Title: Rv3412 (Uncharacterized protein Rv3412), Mycobacterium tuberculosis

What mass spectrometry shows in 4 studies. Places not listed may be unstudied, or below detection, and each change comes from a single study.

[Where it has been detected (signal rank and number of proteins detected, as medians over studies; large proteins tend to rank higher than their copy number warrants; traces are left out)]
• cultured cells — rank 1100 of 2200 (2 studies, 690 to 1500)

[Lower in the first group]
• Mycobacterium tuberculosis H37Ra cells grown in 7H9 medium with OADC | corramycin (0.125x MIC, 5 d) vs DMSO | 2.1× (n=4)
• cell lysate of Mycobacterium tuberculosis clinical isolate S169 cultures | acid stress pH 4.5 vs pH 6.5 | 2.4× (n=3)